## Coatomer subunit beta' (LOC100797508) in Glycine max

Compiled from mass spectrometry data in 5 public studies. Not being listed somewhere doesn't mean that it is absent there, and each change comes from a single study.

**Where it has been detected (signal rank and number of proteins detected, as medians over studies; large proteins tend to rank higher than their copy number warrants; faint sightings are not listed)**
  alternative protein food  #1400 of 4300 (1 study)
  tofu  #890 of 1300 (1 study)
  root  #2700 of 5500 (1 study)
  seed  #2200 of 3500 (1 study)
  leaf  #4300 of 7200 (1 study)